Trp-Pro

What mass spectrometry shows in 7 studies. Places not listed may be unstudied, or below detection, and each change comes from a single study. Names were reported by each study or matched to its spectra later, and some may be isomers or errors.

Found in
feces (Homo sapiens) — 2 studies
jejunum lumen (Homo sapiens) — 1 study
intestinal lumen (Homo sapiens) — 1 study
stool (Homo sapiens) — 1 study
urine (Homo sapiens) — 1 study
urine (Rattus norvegicus) — 1 study

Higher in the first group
age 6 months vs birth [feces of infants and young children]: 2.1x (n=40)
age 24 months vs birth [feces of infants and young children]: 2.1x (n=40)

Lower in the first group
compound 25 vs DMSO [magnet-purified trophozoite-stage Plasmodium falciparum 3D7-infected human red blood cells]: 2.8x (n=4)